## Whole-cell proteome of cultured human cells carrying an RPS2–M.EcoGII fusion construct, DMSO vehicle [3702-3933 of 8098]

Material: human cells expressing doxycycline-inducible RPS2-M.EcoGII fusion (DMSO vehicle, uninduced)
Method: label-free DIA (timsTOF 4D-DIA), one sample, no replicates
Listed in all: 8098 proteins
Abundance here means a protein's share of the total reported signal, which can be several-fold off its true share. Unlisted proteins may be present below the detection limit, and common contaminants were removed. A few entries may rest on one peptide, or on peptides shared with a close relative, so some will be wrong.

Gene	Share (ppm)
PTOV1	35
CEP55	35
MINPP1	35
GTF2H4	35
PRKAA2	35
IKBKG	35
SMARCC2	35
PPFIA1	35
SYS1	35
UQCR10	35
DIAPH2	35
MTA3	35
ZNF771	35
TRIM26	35
KLHL42	35
MARCHF5	35
JPT1	35
CRYZL1	35
GMEB2	34
DPH2	34
CHMP1A	34
ZFC3H1	34
GRPEL2	34
DCK	34
CHEK1	34
CSNK1D	34
ANK2	34
MIOS	34
CWF19L2	34
FBXO7	34
WDR45	34
SFSWAP	34
PNRC1	34
TMEM209	34
COG7	34
MICU1	34
RNF185	34
NMT2	34
ICMT	34
ZNF512B	34
RPRD2	34
HSP90AA4P	34
PAPOLG	34
SMG1	34
MRPL10	34
WDR73	34
RNF10	34
ZZEF1	34
AGPAT4	34
MT-ND2	34
STAMBP	34
CDKAL1	34
SPTLC2	34
SH3BP1/BARGIN	34
CASP3	34
PURB	34
SMG8	34
TPBG	34
YJU2	34
CDKN2B/CDKN2A	34
ARFGEF1	34
TSPAN6	34
MTHFS	34
CXXC1	34
NSL1	34
MAEA	34
EP400	34
ATP5MF	34
RAB24	34
SQLE	34
SOD2	34
ENPP1	34
PCCB	34
GMFB	33
TRAPPC8	33
FAM210A	33
PDE4DIP	33
CCDC167	33
SLC37A3	33
METTL13	33
HAUS4	33
GDPD1	33
TEAD1/TEAD3	33
MAX	33
APH1A	33
RAB6B	33
AAMDC	33
CCDC25	33
SMIM8	33
CEP131	33
RTF2	33
NCAPG2	33
MTMR6	33
KIF1B	33
STX3	33
KPNA5	33
PTBP2	33
EHMT1	33
MIS12	33
SPDL1	33
DENND4C	33
UTP3	33
NAPG	33
CTDP1	33
GGA3	33
AGAP3/AGAP1	33
FAM118B	33
RPLP2	33
WDR20	33
AMZ2	33
DNASE2	33
TXNDC9	33
WRAP73	33
STX10	33
COX20	33
MLLT1	33
TMEM147	33
CNPY2	33
NDRG1	33
Q6ZSR9	33
COQ6	33
C17orf75	33
FAM83H	33
ASAH1	33
EMC8	33
PRR27	33
TUBGCP4	33
CHPT1	33
MRPL23	33
CHEK2	33
HELZ	33
SLC49A4	33
RALA	33
FAM169A	33
SCRN3	33
TAF9B	33
ARID2	33
ZFYVE21	33
BORCS6	33
HEATR5B	33
MRPS21	32
VRK3	32
NEURL4	32
SDHD	32
SEPHS1	32
PINX1	32
ARIH2	32
WIPF1	32
DERA	32
C2CD5	32
LPCAT3	32
IMPACT	32
ERCC2	32
GTPBP2	32
FAM32A	32
NTHL1	32
SOAT1	32
SLMAP	32
LONP2	32
AGO1/AGO2/AGO3/…	32
CUL4A	32
MRPL12	32
PUS7L	32
UBR1	32
PIK3R2	32
CIAO3	32
NCKIPSD	32
GAA	32
CHD3	32
PTPN9	32
YEATS4	32
TNKS1BP1	32
CISD1	32
GTPBP8	32
HAUS3	32
BLM	32
SFT2D3	32
SLC7A6	32
NPAT	32
HECA	32
ARAP1	32
WAPL	32
GTPBP6	32
TTC27	32
NXT2/NXT1	32
FPGT	32
XXYLT1	32
ARAF	32
ZNF629	32
ZNHIT6	32
MRPL42	32
RPAP1	32
PTGR3	32
GGT7	32
POLG	32
PPP2R5E	32
LIMD1	32
STK38L/STK38	31
RIPK1	31
PLXNA1	31
NCR3LG1	31
PANK2/PANK3	31
NDUFB5	31
RAPH1	31
GOLGA7	31
CADM4	31
REPS1	31
TMEM41A	31
THAP11	31
CHD7	31
APP	31
DGUOK	31
TOR1A	31
WASHC4	31
NRBP1	31
NUDT16L1	31
CEP97	31
PANK3/PANK1	31
IGF1R	31
B4GALT7	31
ANAPC10	31
PDK1	31
TBC1D10A	31
EML2	31
SLC25A17	31
MSI2	31
PARVA	31
PDCD2	31
SHPRH	31
LAMTOR1	31
RNF167	31
PNISR	31